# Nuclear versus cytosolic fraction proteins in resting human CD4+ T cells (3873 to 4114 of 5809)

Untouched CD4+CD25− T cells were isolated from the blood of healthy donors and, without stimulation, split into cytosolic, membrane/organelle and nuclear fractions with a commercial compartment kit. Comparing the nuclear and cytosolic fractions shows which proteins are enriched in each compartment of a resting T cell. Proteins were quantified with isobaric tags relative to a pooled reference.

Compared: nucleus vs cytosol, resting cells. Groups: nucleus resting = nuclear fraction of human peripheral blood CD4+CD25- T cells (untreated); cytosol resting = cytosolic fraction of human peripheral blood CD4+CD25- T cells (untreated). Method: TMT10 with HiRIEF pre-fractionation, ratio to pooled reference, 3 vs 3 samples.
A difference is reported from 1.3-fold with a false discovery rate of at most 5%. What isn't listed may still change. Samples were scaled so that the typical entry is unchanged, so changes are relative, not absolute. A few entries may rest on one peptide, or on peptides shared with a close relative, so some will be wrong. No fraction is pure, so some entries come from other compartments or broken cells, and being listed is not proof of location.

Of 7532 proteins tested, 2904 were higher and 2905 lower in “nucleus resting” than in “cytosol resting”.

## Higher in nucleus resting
IQCC (IQ domain-containing protein C): 2.1-fold, 3/3 agree, q=0.008; BPNT2 (Golgi-resident adenosine 3',5'-bisphosphate 3'-phosphatase): 2.1-fold, 3/3 agree, q=0.007; B2M (beta-2-microglobulin): 2.1-fold, 3/3 agree, q=0.04; YIPF5 (Protein YIPF5): 2.1-fold, 3/3 agree, q=0.03; GOSR2 (golgi SNAP receptor complex member 2): 2.1-fold, 3/3 agree, q=0.003; ZDHHC20 (zinc finger DHHC-type containing 20): 2.1-fold, 3/3 agree, q=0.008; POR (NADPH--cytochrome P450 reductase): 2.1-fold, 3/3 agree, q=0.003; SSR1 (signal sequence receptor subunit 1): 2.1-fold, 3/3 agree, q=0.005; SPATA20 (spermatogenesis associated 20): 2.1-fold, 3/3 agree, q=0.01; XRCC1 (DNA repair protein XRCC1): 2.1-fold, 3/3 agree, q=0.003; C1GALT1C1 (C1GALT1-specific chaperone 1): 2.1-fold, 3/3 agree, q=0.007; CDK11B (Cyclin-dependent kinase 11B): 2.1-fold, 3/3 agree, q=0.003; SYVN1 (E3 ubiquitin-protein ligase synoviolin): 2.1-fold, 3/3 agree, q=0.004.
TIMM29 (Mitochondrial import inner membrane translocase subunit Tim29): 2.1-fold, 3/3 agree, q=0.04; ADPGK (ADP-dependent glucokinase): 2.1-fold, 3/3 agree, q=0.004; MRPS33 (mitochondrial ribosomal protein S33): 2.1-fold, 3/3 agree, q=0.005; LPCAT3 (Lysophospholipid acyltransferase 5): 2.1-fold, 3/3 agree, q=0.006; EXOSC3 (Exosome complex component RRP40): 2.1-fold, 3/3 agree, q=0.003; BAP1 (Ubiquitin carboxyl-terminal hydrolase BAP1): 2.1-fold, 3/3 agree, q=0.03; SYNE2 (Nesprin-2): 2.1-fold, 3/3 agree, q=0.002; IL4I1 (L-amino-acid oxidase): 2.1-fold, 3/3 agree, q=0.003; CLCN7 (chloride voltage-gated channel 7): 2.1-fold, 3/3 agree, q=0.01; IFI27L2 (interferon alpha inducible protein 27 like 2): 2.1-fold, 2/2 agree, q=0.02; RPP38 (Ribonuclease P protein subunit p38): 2-fold, 3/3 agree, q=0.007; ZNF324 (zinc finger protein 324): 2-fold, 3/3 agree, q=0.004; BCAP31 (B-cell receptor-associated protein 31): 2-fold, 3/3 agree, q=0.003.
ENY2 (Transcription and mRNA export factor ENY2): 2-fold, 3/3 agree, q=0.01; SLC43A3 (solute carrier family 43 member 3): 2-fold, 3/3 agree, q=0.02; MRPL57 (Large ribosomal subunit protein mL63): 2-fold, 3/3 agree, q=0.003; DOCK11 (Dedicator of cytokinesis protein 11): 2-fold, 3/3 agree, q=0.003; BCL2L13 (Bcl-2-like protein 13): 2-fold, 3/3 agree, q=0.003; KLF12 (Krueppel-like factor 12): 2-fold, 3/3 agree, q=0.02; LEMD3 (Inner nuclear membrane protein Man1): 2-fold, 3/3 agree, q=0.002; HYCC1 (Hyccin): 2-fold, 2/2 agree, q=0.01; NRM (nurim (nuclear envelope membrane protein)): 2-fold, 3/3 agree, q=0.007; ACSL3 (Fatty acid CoA ligase Acsl3): 2-fold, 3/3 agree, q=0.005; GNL3L (Guanine nucleotide-binding protein-like 3-like protein): 2-fold, 3/3 agree, q=0.002; SLC3A2 (Amino acid transporter heavy chain SLC3A2): 2-fold, 3/3 agree, q=0.002; SLC38A2 (solute carrier family 38 member 2): 2-fold, 2/2 agree, q=0.02.
ITM2A (Integral membrane protein 2A): 2-fold, 3/3 agree, q=0.003; TRPV2 (Transient receptor potential cation channel subfamily V member 2): 2-fold, 3/3 agree, q=0.003; SLC30A9 (Proton-coupled zinc antiporter SLC30A9, mitochondrial): 2-fold, 3/3 agree, q=0.003; GGT7 (Glutathione hydrolase 7): 2-fold, 3/3 agree, q=0.007; PRORP (Mitochondrial ribonuclease P catalytic subunit): 2-fold, 3/3 agree, q=0.002; COX5A (Cytochrome c oxidase subunit 5A, mitochondrial): 2-fold, 3/3 agree, q=0.006; COQ9 (Ubiquinone biosynthesis protein COQ9, mitochondrial): 2-fold, 3/3 agree, q=0.003; POLG (DNA polymerase subunit gamma-1): 2-fold, 3/3 agree, q=0.002; AGPAT4 (1-acyl-sn-glycerol-3-phosphate acyltransferase delta): 2-fold, 2/2 agree, q=0.02; TMED9 (Transmembrane emp24 domain-containing protein 9): 2-fold, 3/3 agree, q=0.004; RARS2 (Probable arginine--tRNA ligase, mitochondrial): 2-fold, 3/3 agree, q=0.006; RSAD1 (Radical S-adenosyl methionine domain-containing protein 1, mitochondrial): 2-fold, 3/3 agree, q=0.005; SLC25A51 (Mitochondrial nicotinamide adenine dinucleotide transporter SLC25A51): 2-fold, 3/3 agree, q=0.01.
POLDIP2 (polymerase (DNA) delta interacting protein 2): 2-fold, 3/3 agree, q=0.003; CD3G (T-cell surface glycoprotein CD3 gamma chain): 2-fold, 3/3 agree, q=0.005; PCK2 (Phosphoenolpyruvate carboxykinase [GTP], mitochondrial): 2-fold, 3/3 agree, q=0.003; PNPLA8 (Calcium-independent phospholipase A2-gamma): 2-fold, 3/3 agree, q=0.003; MRPL11 (Large ribosomal subunit protein uL11m): 2-fold, 3/3 agree, q=0.003; DDX55 (DEAD-box helicase 55): 2-fold, 3/3 agree, q=0.003; HDAC3 (Histone deacetylase 3): 2-fold, 3/3 agree, q=0.01; MRPL47 (Large ribosomal subunit protein uL29m): 2-fold, 3/3 agree, q=0.002; PEX16 (Peroxisomal membrane protein PEX16): 2-fold, 3/3 agree, q=0.005; TBC1D20 (TBC1 domain family member 20): 2-fold, 3/3 agree, q=0.04; IGFBP4 (Insulin-like growth factor-binding protein 4): 2-fold, 2/2 agree, q=0.009; TRAV12-3 (T cell receptor alpha variable 12-3): 2-fold, 2/2 agree, q=0.01; FCMR (Immunoglobulin mu Fc receptor): 2-fold, 3/3 agree, q=0.002.
FAM50B (family with sequence similarity 50 member B): 2-fold, 3/3 agree, q=0.01; C1orf162 (Transmembrane protein C1orf162): 2-fold, 3/3 agree, q=0.004; BET1L (Bet1 golgi vesicular membrane trafficking protein like): 2-fold, 3/3 agree, q=0.04; GCDH (Glutaryl-CoA dehydrogenase, mitochondrial): 2-fold, 3/3 agree, q=0.005; TOMM40 (Mitochondrial import receptor subunit TOM40 homolog): 2-fold, 3/3 agree, q=0.004; ATP8B2 (Phospholipid-transporting ATPase ID): 2-fold, 3/3 agree, q=0.006; ERLEC1 (Endoplasmic reticulum lectin 1): 2-fold, 3/3 agree, q=0.01; RNF139 (E3 ubiquitin-protein ligase RNF139): 2-fold, 2/2 agree, q=0.02; LPGAT1 (Acyl-CoA:lysophosphatidylglycerol acyltransferase 1): 2-fold, 3/3 agree, q=0.007; GCNT4 (Beta-1,3-galactosyl-O-glycosyl-glycoprotein beta-1,6-N-acetylglucosaminyltransferase 4): 2-fold, 2/2 agree, q=0.03; NDUFAF7 (Protein arginine methyltransferase NDUFAF7, mitochondrial): 2-fold, 3/3 agree, q=0.006; TMCO1 (transmembrane and coiled-coil domains 1): 2-fold, 3/3 agree, q=0.03; JUP (Junction plakoglobin): 2-fold, 3/3 agree, q=0.02.
CYP51A1 (Lanosterol 14-alpha demethylase): 2-fold, 3/3 agree, q=0.01; BET1 (BET1 homolog): 2-fold, 3/3 agree, q=0.009; ZNF316 (Zinc finger protein 316): 2-fold, 3/3 agree, q=0.004; PRCC (Proline-rich protein PRCC): 2-fold, 3/3 agree, q=0.005; MRM1 (rRNA methyltransferase 1, mitochondrial): 2-fold, 3/3 agree, q=0.03; NCOR2 (nuclear receptor corepressor 2): 2-fold, 3/3 agree, q=0.01; OPA1 (Dynamin-like GTPase OPA1, mitochondrial): 2-fold, 3/3 agree, q=0.004; TMBIM1 (transmembrane BAX inhibitor motif containing 1): 2-fold, 3/3 agree, q=0.003; GATB (glutamyl-tRNA(Gln) amidotransferase, subunit B): 2-fold, 3/3 agree, q=0.01; COX17 (Cytochrome c oxidase copper chaperone): 2-fold, 3/3 agree, q=0.02; NDFIP1 (NEDD4 family-interacting protein 1): 2-fold, 2/2 agree, q=0.02; ACAA1 (3-ketoacyl-CoA thiolase, peroxisomal): 2-fold, 3/3 agree, q=0.02; SLC35E1 (solute carrier family 35 member E1): 2-fold, 3/3 agree, q=0.004.
REEP5 (Receptor expression-enhancing protein 5): 2-fold, 3/3 agree, q=0.005; KCNA2 (Potassium voltage-gated channel subfamily A member 2): 2-fold, 2/2 agree, q=0.04; ITPR3 (Inositol 1,4,5-trisphosphate-gated calcium channel ITPR3): 2-fold, 3/3 agree, q=0.003; SERPING1 (Plasma protease C1 inhibitor): 2-fold, 3/3 agree, q=0.008; ESYT2 (extended synaptotagmin 2): 2-fold, 3/3 agree, q=0.003; SF1 (Splicing factor 1): 2-fold, 3/3 agree, q=0.003; APLP2 (Amyloid beta precursor like protein 2): 2-fold, 3/3 agree, q=0.003; ZZZ3 (ZZ-type zinc finger-containing protein 3): 2-fold, 3/3 agree, q=0.01; ERN1 (Serine/threonine-protein kinase/endoribonuclease IRE1): 2-fold, 3/3 agree, q=0.01; SPRYD4 (SPRY domain-containing protein 4): 2-fold, 3/3 agree, q=0.005; ANO10 (Anoctamin-10): 2-fold, 3/3 agree, q=0.003; SLC25A11 (solute carrier family 25 member 11): 2-fold, 3/3 agree, q=0.004; NIPSNAP3A (Protein NipSnap homolog 3A): 2-fold, 3/3 agree, q=0.01.
RDH11 (Retinol dehydrogenase 11): 2-fold, 3/3 agree, q=0.02; MEGF9 (Multiple epidermal growth factor-like domains protein 9): 2-fold, 2/2 agree, q=0.02; NEIL2 (Endonuclease 8-like 2): 2-fold, 3/3 agree, q=0.006; TIMM44 (Mitochondrial import inner membrane translocase subunit TIM44): 2-fold, 3/3 agree, q=0.004; LIME1 (Lck-interacting transmembrane adapter 1): 2-fold, 3/3 agree, q=0.008; ATP6V0A1 (V-type proton ATPase 116 kDa subunit a 1): 2-fold, 3/3 agree, q=0.01; NCL (Nucleolin): 2-fold, 3/3 agree, q=0.002; ATP5G1 (ATP synthase, H+ transporting, mitochondrial Fo complex subunit C1 (subunit 9)): 2-fold, 3/3 agree, q=0.005; RAB11FIP1 (Rab11 family-interacting protein 1): 2-fold, 3/3 agree, q=0.007; TSPYL1 (Testis-specific Y-encoded-like protein 1): 2-fold, 3/3 agree, q=0.006; KRAS (GTPase KRas): 2-fold, 3/3 agree, q=0.005; TMTC3 (Protein O-mannosyl-transferase TMTC3): 2-fold, 2/2 agree, q=0.02; SCAF8 (SR-related and CTD-associated factor 8): 2-fold, 3/3 agree, q=0.005.
MMGT1 (ER membrane protein complex subunit 5): 2-fold, 3/3 agree, q=0.003; TXNRD2 (thioredoxin reductase 2): 2-fold, 3/3 agree, q=0.004; C6orf47 (Uncharacterized protein C6orf47): 2-fold, 3/3 agree, q=0.01; AMFR (E3 ubiquitin-protein ligase AMFR): 2-fold, 3/3 agree, q=0.005.

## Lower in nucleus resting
METTL26 (Methyltransferase-like 26): 2.6-fold, 3/3 agree, q=0.004; FYCO1 (FYVE and coiled-coil domain-containing protein 1): 2.6-fold, 3/3 agree, q=0.0007; TPM4 (tropomyosin 4): 2.6-fold, 3/3 agree, q=0.0008; CNOT4 (CCR4-NOT transcription complex subunit 4): 2.6-fold, 3/3 agree, q=0.0006; PFKFB2 (6-phosphofructo-2-kinase/fructose-2,6-bisphosphatase 2): 2.6-fold, 3/3 agree, q=0.005; PAN3 (PAN2-PAN3 deadenylation complex subunit PAN3): 2.6-fold, 3/3 agree, q=0.0008; LSM12 (Protein LSM12): 2.6-fold, 3/3 agree, q=0.003; TBC1D5 (TBC1 domain family member 5): 2.6-fold, 3/3 agree, q=0.0007; PSMA2 (Proteasome subunit alpha type-2): 2.6-fold, 3/3 agree, q=0.0008; PSMA3 (Proteasome subunit alpha type-3): 2.6-fold, 3/3 agree, q=0.0008; MON1A (Vacuolar fusion protein MON1 homolog A): 2.6-fold, 2/2 agree, q=0.01; IDNK (Probable gluconokinase): 2.6-fold, 3/3 agree, q=0.003; VCP (Transitional endoplasmic reticulum ATPase): 2.6-fold, 3/3 agree, q=0.0008; DENND4C (DENN domain-containing protein 4C): 2.6-fold, 3/3 agree, q=0.0007; WDR11 (WD repeat-containing protein 11): 2.6-fold, 3/3 agree, q=0.0006; HDGF (Hepatoma-derived growth factor): 2.6-fold, 3/3 agree, q=0.0009; IFIT3 (Interferon-induced protein with tetratricopeptide repeats 3): 2.6-fold, 3/3 agree, q=0.02; FBXO44 (F-box only protein 44): 2.6-fold, 2/2 agree, q=0.01; CAT (Catalase): 2.6-fold, 3/3 agree, q=0.0008; PAN2 (PAN2-PAN3 deadenylation complex catalytic subunit PAN2): 2.6-fold, 3/3 agree, q=0.001; AFG2B (ATPase family gene 2 protein homolog B): 2.6-fold, 3/3 agree, q=0.001; DNAJA4 (DnaJ homolog subfamily A member 4): 2.6-fold, 3/3 agree, q=0.001; FSCN1 (Fascin): 2.6-fold, 3/3 agree, q=0.002; PEF1 (Peflin): 2.6-fold, 3/3 agree, q=0.001; NFKB1 (Nuclear factor NF-kappa-B p105 subunit): 2.6-fold, 3/3 agree, q=0.002; SKAP1 (Src kinase-associated phosphoprotein 1): 2.6-fold, 3/3 agree, q=0.0007; COPS5 (COP9 signalosome complex subunit 5): 2.6-fold, 3/3 agree, q=0.001; UVRAG (UV radiation resistance-associated gene protein): 2.6-fold, 3/3 agree, q=0.0007; HERC3 (HECT and RLD domain containing E3 ubiquitin protein ligase 3): 2.6-fold, 3/3 agree, q=0.006.
EDARADD (EDAR-associated death domain): 2.6-fold, 2/2 agree, q=0.04; GABARAPL1 (GABA type A receptor associated protein like 1): 2.6-fold, 2/2 agree, q=0.02; TIAM1 (Rho guanine nucleotide exchange factor TIAM1): 2.6-fold, 3/3 agree, q=0.001; ULK3 (Serine/threonine-protein kinase ULK3): 2.6-fold, 3/3 agree, q=0.02; STK26 (serine/threonine protein kinase 26): 2.6-fold, 3/3 agree, q=0.002; SMG9 (Nonsense-mediated mRNA decay factor SMG9): 2.6-fold, 3/3 agree, q=0.001; TWF1 (Twinfilin-1): 2.6-fold, 3/3 agree, q=0.004; ADSS1 (Adenylosuccinate synthetase isozyme 1): 2.6-fold, 2/2 agree, q=0.01; CA2 (Carbonic anhydrase 2): 2.6-fold, 3/3 agree, q=0.02; ARAF (Serine/threonine-protein kinase A-Raf): 2.5-fold, 3/3 agree, q=0.002; GLB1 (Beta-galactosidase): 2.5-fold, 3/3 agree, q=0.0007; UMPS (Uridine 5'-monophosphate synthase): 2.5-fold, 3/3 agree, q=0.0007; GSN (Gelsolin): 2.5-fold, 3/3 agree, q=0.002; STMN3 (Stathmin-3): 2.5-fold, 2/2 agree, q=0.007; SAMD9L (Sterile alpha motif domain-containing protein 9-like): 2.5-fold, 3/3 agree, q=0.0007; ATG101 (Autophagy-related protein 101): 2.5-fold, 2/2 agree, q=0.01; CLTC (Clathrin heavy chain 1): 2.5-fold, 3/3 agree, q=0.0007; ZFTRAF1 (Zinc finger TRAF-type-containing protein 1): 2.5-fold, 3/3 agree, q=0.0006; FKBP15 (FK506-binding protein 15): 2.5-fold, 3/3 agree, q=0.0007; OVCA2 (Esterase OVCA2): 2.5-fold, 3/3 agree, q=0.003; TARBP1 (tRNA (guanosine(18)-2'-O)-methyltransferase TARBP1): 2.5-fold, 3/3 agree, q=0.001; PNPLA2 (Patatin-like phospholipase domain-containing protein 2): 2.5-fold, 3/3 agree, q=0.002; COMMD2 (COMM domain-containing protein 2): 2.5-fold, 3/3 agree, q=0.002; LGALS3 (Galectin-3): 2.5-fold, 3/3 agree, q=0.001; PSMC4 (26S proteasome regulatory subunit 6B): 2.5-fold, 3/3 agree, q=0.0007; PKN2 (Serine/threonine-protein kinase N2): 2.5-fold, 3/3 agree, q=0.003; CHMP1A (charged multivesicular body protein 1A): 2.5-fold, 3/3 agree, q=0.001; B3GNTL1 (Queuosine-tRNA galactosyltransferase): 2.5-fold, 2/2 agree, q=0.009; PLCB1 (phospholipase C beta 1): 2.5-fold, 2/2 agree, q=0.02.
CLSTN1 (Calsyntenin-1): 2.5-fold, 3/3 agree, q=0.05; PSME3IP1 (PSME3-interacting protein): 2.5-fold, 3/3 agree, q=0.0009; SAR1A (Small COPII coat GTPase SAR1A): 2.5-fold, 3/3 agree, q=0.001; DICER1 (Endoribonuclease Dicer): 2.5-fold, 3/3 agree, q=0.005; PIH1D1 (PIH1 domain-containing protein 1): 2.5-fold, 3/3 agree, q=0.002; ENSP00000401535.1: 2.5-fold, 2/2 agree, q=0.005; ANKRD46 (ankyrin repeat domain 46): 2.5-fold, 2/2 agree, q=0.02; RPLP0 (Large ribosomal subunit protein uL10): 2.5-fold, 3/3 agree, q=0.0008; ASPSCR1 (Tether containing UBX domain for GLUT4): 2.5-fold, 3/3 agree, q=0.009; PRKAR2A (cAMP-dependent protein kinase type II-alpha regulatory subunit): 2.5-fold, 3/3 agree, q=0.0008; CNOT7 (CCR4-NOT transcription complex subunit 7): 2.5-fold, 3/3 agree, q=0.001; TCEB1 (transcription elongation factor B subunit 1): 2.5-fold, 3/3 agree, q=0.003; BCAS3 (BCAS3 microtubule associated cell migration factor): 2.5-fold, 3/3 agree, q=0.002; DCTN3 (Dynactin subunit 3): 2.5-fold, 3/3 agree, q=0.01; RPA2 (Replication protein A 32 kDa subunit): 2.5-fold, 3/3 agree, q=0.001; SLC35E3 (Solute carrier family 35 member E3): 2.5-fold, 2/2 agree, q=0.01; CHEK2 (checkpoint kinase 2): 2.5-fold, 3/3 agree, q=0.0007; SUB1 (Activated RNA polymerase II transcriptional coactivator p15): 2.5-fold, 3/3 agree, q=0.0007; ILKAP (Integrin-linked kinase-associated serine/threonine phosphatase 2C): 2.5-fold, 3/3 agree, q=0.0008; ABCC3 (ATP binding cassette subfamily C member 3): 2.5-fold, 2/2 agree, q=0.01; GALNS (N-acetylgalactosamine-6-sulfatase): 2.5-fold, 3/3 agree, q=0.004; MAP3K2 (Mitogen-activated protein kinase kinase kinase 2): 2.5-fold, 3/3 agree, q=0.004; USP11 (ubiquitin specific peptidase 11): 2.5-fold, 3/3 agree, q=0.003; DNAJC7 (DnaJ homolog subfamily C member 7): 2.5-fold, 3/3 agree, q=0.001; SMAD4 (SMAD family member 4): 2.5-fold, 3/3 agree, q=0.002; AP3D1 (adaptor related protein complex 3 delta 1 subunit): 2.5-fold, 3/3 agree, q=0.0008; VPS11 (VPS11, CORVET/HOPS core subunit): 2.5-fold, 3/3 agree, q=0.001; PFDN4 (Prefoldin subunit 4): 2.5-fold, 3/3 agree, q=0.006; HERC1 (Probable E3 ubiquitin-protein ligase HERC1): 2.5-fold, 3/3 agree, q=0.002.
RPS20 (Small ribosomal subunit protein uS10): 2.5-fold, 3/3 agree, q=0.001; SMG8 (Nonsense-mediated mRNA decay factor SMG8): 2.5-fold, 3/3 agree, q=0.001; PRCP (Lysosomal Pro-X carboxypeptidase): 2.5-fold, 3/3 agree, q=0.0008; TRMT13 (tRNA:m(4)X modification enzyme TRM13 homolog): 2.5-fold, 3/3 agree, q=0.0009; OSBPL3 (Oxysterol-binding protein-related protein 3): 2.5-fold, 3/3 agree, q=0.0008; MON2 (Protein MON2 homolog): 2.5-fold, 3/3 agree, q=0.002; TAGAP (T-cell activation Rho GTPase-activating protein): 2.5-fold, 3/3 agree, q=0.007; GANC (Neutral alpha-glucosidase C): 2.5-fold, 3/3 agree, q=0.0009; PSME3 (proteasome activator subunit 3): 2.5-fold, 3/3 agree, q=0.0008; MTMR14 (Phosphatidylinositol-3,5-bisphosphate 3-phosphatase MTMR14): 2.5-fold, 3/3 agree, q=0.001; GAA (Lysosomal alpha-glucosidase): 2.5-fold, 3/3 agree, q=0.002; TRAF5 (TNF receptor-associated factor 5): 2.5-fold, 3/3 agree, q=0.007; OAS3 (2'-5'-oligoadenylate synthase 3): 2.5-fold, 3/3 agree, q=0.002; GPX1 (glutathione peroxidase 1): 2.5-fold, 3/3 agree, q=0.001; ARL6IP4 (ADP-ribosylation factor-like protein 6-interacting protein 4): 2.5-fold, 3/3 agree, q=0.004; CYTH1 (Cytohesin-1): 2.5-fold, 3/3 agree, q=0.0008; USP16 (Ubiquitin carboxyl-terminal hydrolase 16): 2.5-fold, 3/3 agree, q=0.001; CHN2 (Beta-chimaerin): 2.5-fold, 3/3 agree, q=0.001; HBS1L (HBS1-like protein): 2.5-fold, 3/3 agree, q=0.0008; RPS26 (Small ribosomal subunit protein eS26): 2.5-fold, 3/3 agree, q=0.0008; GMPS (GMP synthase [glutamine-hydrolyzing]): 2.5-fold, 3/3 agree, q=0.001; DNAJB1 (DnaJ homolog subfamily B member 1): 2.5-fold, 3/3 agree, q=0.0008; DAPP1 (dual adaptor of phosphotyrosine and 3-phosphoinositides 1): 2.5-fold, 3/3 agree, q=0.001; ABI3 (ABI gene family member 3): 2.5-fold, 3/3 agree, q=0.001; CAPZB (capping actin protein of muscle Z-line beta subunit): 2.5-fold, 3/3 agree, q=0.002; TRAPPC6A (Trafficking protein particle complex subunit 6A): 2.5-fold, 2/2 agree, q=0.009; GIGYF2 (GRB10-interacting GYF protein 2): 2.5-fold, 3/3 agree, q=0.001; DHPS (Deoxyhypusine synthase): 2.5-fold, 3/3 agree, q=0.003; USP40 (Ubiquitin carboxyl-terminal hydrolase 40): 2.5-fold, 2/2 agree, q=0.01.
CTSS (Cathepsin S): 2.5-fold, 3/3 agree, q=0.001; MZB1 (Marginal zone B- and B1-cell-specific protein): 2.5-fold, 3/3 agree, q=0.02; ACTN4 (Alpha-actinin-4): 2.5-fold, 3/3 agree, q=0.001; EXOC8 (Exocyst complex component 8): 2.5-fold, 3/3 agree, q=0.001; SASH3 (SAM and SH3 domain-containing protein 3): 2.4-fold, 3/3 agree, q=0.002.